**PE 46:4**

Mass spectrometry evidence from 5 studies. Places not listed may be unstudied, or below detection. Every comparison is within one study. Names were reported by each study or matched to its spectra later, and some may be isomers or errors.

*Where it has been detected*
- sciatic nerve (Mus musculus): 2 studies
- Huh7 cells (Homo sapiens): 1 study
- GSC 8-11 cells (Homo sapiens): 1 study
- dorsal root ganglion (Mus musculus): 1 study
- distal colon (Rattus norvegicus): 1 study